## tpm (Tropomyosin), Neurospora crassa

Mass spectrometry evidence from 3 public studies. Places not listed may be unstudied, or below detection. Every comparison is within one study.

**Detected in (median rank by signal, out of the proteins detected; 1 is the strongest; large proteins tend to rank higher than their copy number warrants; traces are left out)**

cultured cells	#370 of 3200 (2 studies, 360 to 380)
conidia	#440 of 3600 (1 study)
mycelium	#1100 of 3600 (1 study)